== Protein composition of mouse bone marrow-derived macrophages, wild-type and GCN2-deficient, resting or LPS + IFNγ stimulated (rows 1–360 of 6488) ==

Macrophages were grown from mouse bone marrow and analysed whole, pooling cells from wild-type and GCN2-deficient mice that were left untreated or activated with lipopolysaccharide plus interferon-γ. This combination drives classical, pro-inflammatory activation. GCN2 is an integrated stress response kinase that phosphorylates eIF2α to throttle global protein synthesis.

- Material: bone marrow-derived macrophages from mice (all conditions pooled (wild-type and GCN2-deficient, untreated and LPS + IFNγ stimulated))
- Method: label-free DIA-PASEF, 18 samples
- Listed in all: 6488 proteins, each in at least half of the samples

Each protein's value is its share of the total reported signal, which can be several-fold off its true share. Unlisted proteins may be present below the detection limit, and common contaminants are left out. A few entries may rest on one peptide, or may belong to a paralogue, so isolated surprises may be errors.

1. Actb  3.4%
2. H4c1  2.4%
3. H2ac4/H2ac6/H2ac7/…  2%
4. Pkm  1.5%
5. Eef1a1  1.1%
6. Vim  0.99%
7. H3-5/H3-3a  0.89%
8. Prdx1  0.87%
9. Lgals3  0.82%
10. Lcp1  0.76%
11. Anxa5  0.75%
12. Pfn1  0.74%
13. H1-3  0.65%
14. Ppia  0.65%
15. Ldha  0.64%
16. Gapdh  0.61%
17. Cfl1  0.61%
18. Lyz2  0.59%
19. Ctsd  0.59%
20. Fabp5  0.57%
21. Gpnmb  0.53%
22. Ahnak  0.5%
23. Hspa8  0.49%
24. Hsp90ab1  0.46%
25. Tuba1a  0.46%
26. Ctss  0.46%
27. H2bc7/H2bc14/H2bc3/…  0.43%
28. Capg  0.43%
29. Ywhab  0.43%
30. Cd68  0.43%
31. Eno1  0.42%
32. Pgk1  0.39%
33. Psap  0.38%
34. Ckb  0.37%
35. Atp5f1a  0.36%
36. Aldoa  0.36%
37. Slc25a5  0.33%
38. Cndp2  0.32%
39. Atp5f1b  0.31%
40. Tubb4b  0.31%
41. Calr  0.31%
42. H1-4  0.3%
43. Tpm3  0.3%
44. Vat1  0.3%
45. S100a6  0.29%
46. Rdx  0.29%
47. Pdia3  0.28%
48. Lamp2  0.28%
49. Hsp90b1  0.28%
50. Eef2  0.27%
51. Calm1/Calm2/Calm3  0.27%
52. Arpc4  0.27%
53. S100a4  0.26%
54. Aldh2  0.24%
55. Pgd  0.23%
56. Anxa2  0.23%
57. Anxa1  0.23%
58. H1-5  0.23%
59. Cotl1  0.22%
60. Tkt  0.22%
61. Lgals1  0.22%
62. Hnrnpa2b1  0.21%
63. Eef1g  0.21%
64. Kxd1  0.2%
65. Txn  0.2%
66. Hspa5  0.2%
67. Flna  0.19%
68. Ran  0.19%
69. Ywhaz  0.19%
70. Msn  0.19%
71. Rps3  0.19%
72. Wdr1  0.19%
73. Actg1  0.18%
74. Myl6  0.18%
75. Akr1a1  0.18%
76. Pgam1  0.18%
77. Tmsb4x  0.18%
78. Rap1a  0.18%
79. Tubb5  0.18%
80. Hspe1  0.18%
81. Rnh1  0.18%
82. Coro1a  0.17%
83. Gsn  0.17%
84. Rab7a  0.17%
85. Clic1  0.17%
86. Anpep  0.16%
87. Vcp  0.16%
88. Ctsb  0.16%
89. Rac1  0.16%
90. Lamp1  0.15%
91. Vdac2  0.15%
92. Tpi1  0.15%
93. Rps18  0.15%
94. Sod1  0.15%
95. Rps25  0.15%
96. Prdx5  0.15%
97. Esd  0.15%
98. Psme1  0.15%
99. Anxa4  0.14%
100. Tagln2  0.14%
101. S100a10  0.14%
102. Cap1  0.14%
103. Cstb  0.14%
104. Nme1  0.14%
105. Rpl4  0.14%
106. Rplp2  0.14%
107. Actr3  0.14%
108. Got2  0.14%
109. Hnrnpa3  0.13%
110. Rpl23a  0.13%
111. Rps9  0.13%
112. Arf1  0.13%
113. Arpc5  0.13%
114. Rps8  0.13%
115. Lmna  0.13%
116. Eftud2  0.13%
117. Eif4a2  0.13%
118. Rps15a  0.13%
119. Rpl27a  0.13%
120. Actr2  0.12%
121. Iqcf3  0.12%
122. Rps19  0.12%
123. Rpl6  0.12%
124. Iqgap1  0.12%
125. Hsp90aa1  0.12%
126. Blvrb  0.12%
127. Erp29  0.12%
128. Myh9  0.12%
129. Arpc2  0.12%
130. Ctsz  0.12%
131. Mdh1  0.12%
132. Dpysl2  0.12%
133. Rps6  0.11%
134. Efhd2  0.11%
135. Rab5c  0.11%
136. Rplp0  0.11%
137. Rab1b  0.11%
138. Akr1b1  0.11%
139. Rpl7  0.11%
140. Cltc  0.11%
141. Hexb  0.11%
142. Rab11b  0.11%
143. Idh1  0.11%
144. P4hb  0.11%
145. Fcer1g  0.11%
146. Pld4  0.11%
147. Mif  0.1%
148. Sh3bgrl3  0.1%
149. Taldo1  0.1%
150. Cox5a  0.1%
151. Arpc3  0.1%
152. Capzb  0.1%
153. H2az1/H2az2  0.1%
154. Asah1  0.1%
155. Mpeg1  0.1%
156. Eif4a1  0.1%
157. Ywhag  0.1%
158. Cox5b  0.1%
159. H2-K1  0.1%
160. Atp6v1a  0.1%
161. Rps16  0.099%
162. Gdi2  0.098%
163. Slc25a3  0.097%
164. Isg15  0.097%
165. Nampt  0.097%
166. Mdh2  0.096%
167. Rpsa  0.096%
168. G6pdx  0.095%
169. Ywhae  0.095%
170. Dctn1  0.094%
171. Capza1  0.094%
172. Cox4i1  0.093%
173. Rpl11  0.093%
174. Arpc1b  0.093%
175. Ppib  0.093%
176. Lipa  0.092%
177. Pnp  0.092%
178. Rpl27  0.09%
179. Gusb  0.09%
180. Prdx6  0.09%
181. Dync1h1  0.09%
182. Chil3  0.089%
183. Cct8  0.089%
184. Rock2  0.088%
185. Actn4  0.087%
186. Myl12b  0.087%
187. Uap1l1  0.087%
188. Hnrnpk  0.086%
189. Rpl18  0.086%
190. Ostf1  0.085%
191. Rpl15  0.085%
192. Rack1  0.085%
193. Prdx2  0.085%
194. Alox5ap  0.084%
195. Sh3bgrl  0.084%
196. Rps14  0.083%
197. Rpl13  0.082%
198. Esyt1  0.081%
199. Anxa3  0.081%
200. Macroh2a1  0.081%
201. Tgm2  0.081%
202. Hexa  0.081%
203. Gnb2  0.08%
204. Rps4x  0.08%
205. Vdac1  0.08%
206. Hspa1a  0.08%
207. Eef1d  0.08%
208. Rps2  0.08%
209. Ifitm2  0.079%
210. Vps13c  0.078%
211. Eef1b  0.078%
212. Atp5mf  0.078%
213. Ywhah  0.078%
214. Cyb5a  0.076%
215. Arhgdia  0.076%
216. Rhoa  0.076%
217. Nup85  0.075%
218. H1-2  0.075%
219. Lrrc59  0.075%
220. Samhd1  0.074%
221. Vps35  0.074%
222. Ctsa  0.073%
223. Rhog  0.073%
224. H2-D1  0.073%
225. Gpi  0.072%
226. H1-1  0.072%
227. Rpl35  0.072%
228. Prss33  0.072%
229. Rpl22  0.071%
230. Rps13  0.071%
231. Gnai2  0.071%
232. Mtco2  0.071%
233. Rtn4  0.071%
234. Tapbp  0.07%
235. Vwa5a  0.07%
236. Por  0.07%
237. Gns  0.07%
238. Hspd1  0.07%
239. Rpn1  0.069%
240. Ube2n  0.069%
241. Flnc  0.069%
242. Pabpc1  0.069%
243. Itgb2  0.069%
244. Pcbp1  0.068%
245. Aprt  0.068%
246. Marcks  0.068%
247. Atp6v1b2  0.068%
248. Psma7  0.067%
249. Rps5  0.067%
250. Ncl  0.067%
251. Atp6v0d1  0.067%
252. Ptpn6  0.067%
253. Rps28  0.067%
254. Ftl1  0.067%
255. Rps20  0.066%
256. Cmpk2  0.066%
257. Sod2  0.066%
258. Hint1  0.066%
259. Itgam  0.066%
260. Arhgap17  0.065%
261. Rpl13a  0.065%
262. Blvra  0.065%
263. Atp1a1  0.064%
264. Rap1b  0.064%
265. Cmpk1  0.064%
266. Rps3a  0.063%
267. Ddx5  0.063%
268. Rpl7a  0.063%
269. Anxa6  0.063%
270. Snx3  0.062%
271. Rpl10a  0.062%
272. Cs  0.062%
273. Pdia6  0.062%
274. Hk1  0.061%
275. Pcna  0.061%
276. Plec  0.06%
277. Glrx  0.06%
278. Cd14  0.059%
279. Fth1  0.059%
280. Slc25a4  0.059%
281. Atp5if1  0.058%
282. Tpt1  0.058%
283. Rap2a  0.058%
284. Coro1c  0.057%
285. Icam1  0.057%
286. Atp6v1c1  0.056%
287. Tln1  0.056%
288. Afg2a  0.056%
289. Tubb2a  0.056%
290. Ptprc  0.056%
291. Rab1a  0.056%
292. Tpm4  0.055%
293. Glud1  0.055%
294. Cat  0.054%
295. Atp6v1g1  0.054%
296. Pebp1  0.054%
297. Has1  0.054%
298. Pdxk  0.054%
299. Sptan1  0.054%
300. Niban2  0.054%
301. Eif5a  0.053%
302. Hadhb  0.053%
303. Rpl14  0.053%
304. Cyb5r3  0.053%
305. Nme2  0.053%
306. Psme2  0.053%
307. Gm2a  0.053%
308. Hnrnpd  0.052%
309. Cox7a2  0.052%
310. Snx5  0.052%
311. Tgtp2/Tgtp1  0.052%
312. Snx1  0.052%
313. Hnrnpab  0.052%
314. Tpd52  0.052%
315. Epb41l2  0.052%
316. Aldh9a1  0.052%
317. Rpl8  0.051%
318. Hnrnpm  0.051%
319. Snrpd3  0.051%
320. Tcp1  0.051%
321. Clta  0.051%
322. Arhgdib  0.051%
323. Kctd12  0.051%
324. Psma1  0.05%
325. Capza2  0.05%
326. Ganab  0.05%
327. Rpl26  0.05%
328. Ahsa1  0.05%
329. Cct2  0.05%
330. Psma4  0.05%
331. Cyrib  0.05%
332. Hspa9  0.05%
333. Ctsc  0.05%
334. Atp5f1c  0.049%
335. Nceh1  0.049%
336. Gba1  0.049%
337. Atp1a2  0.049%
338. Dld  0.049%
339. Ube2v1  0.049%
340. Tcirg1  0.049%
341. Srsf3  0.048%
342. Psma3  0.048%
343. Phb1  0.048%
344. Rpl23  0.048%
345. Pld3  0.047%
346. Nono  0.047%
347. Emp3  0.047%
348. Rpn2  0.047%
349. Npm1  0.047%
350. Capn2  0.046%
351. Oxct1  0.046%
352. Hnrnpu  0.046%
353. Vdac3  0.046%
354. Creg1  0.046%
355. Aco2  0.046%
356. Gstm1  0.046%
357. Ddost  0.046%
358. Clic4  0.046%
359. Fabp4  0.045%
360. Sri  0.045%

Beside cytoskeletal proteins, histones and glycolytic enzymes, the top of the list carries clear macrophage markers: lysosomal proteins such as cathepsins D and S, macrosialin (CD68), LAMP2 and prosaposin, plus lysozyme C-2, galectin-3 and GPNMB. The list pools resting and inflammatory states and both genotypes, so it describes a mixed macrophage population rather than any one activation state.